# LOC107937370 (Late embryogenesis abundant protein 2) in Gossypium hirsutum

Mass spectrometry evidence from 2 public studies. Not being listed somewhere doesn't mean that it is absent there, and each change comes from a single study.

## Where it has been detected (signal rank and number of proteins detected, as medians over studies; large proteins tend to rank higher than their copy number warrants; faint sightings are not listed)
mature pollen; #83 of 4400 (1 study)
pollen; #72 of 810 (1 study)
pollen, binucleate microspore stage; #1400 of 4500 (1 study)